== Danio rerio snap25a (Synaptosomal-associated protein 25-A) ==

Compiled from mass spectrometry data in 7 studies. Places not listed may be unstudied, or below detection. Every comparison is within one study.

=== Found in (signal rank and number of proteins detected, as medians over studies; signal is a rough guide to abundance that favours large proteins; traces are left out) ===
- telencephalon  no. 55 of 700 (1 study)
- retina  no. 78 of 1300 (1 study)
- medulla oblongata  no. 73 of 580 (1 study)
- tectum and habenula  no. 98 of 720 (1 study)
- larval trunk  no. 400 of 5700 (1 study)
- larva  no. 320 of 3700 (2 studies, 310 to 330)
- embryo  no. 1100 of 7700 (1 study)
- eye  no. 1800 of 2700 (1 study)

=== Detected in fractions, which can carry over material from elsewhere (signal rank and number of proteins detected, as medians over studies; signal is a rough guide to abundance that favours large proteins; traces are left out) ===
- retina photoreceptors, outer segments  no. 270 of 1000 (1 study)

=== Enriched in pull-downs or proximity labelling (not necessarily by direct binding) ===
- BONCAT (DBCO-agarose click) pull-downs from whole zebrafish larvae | AHA-labeled (12 h, day) vs unlabeled control | 2.5x (n=3)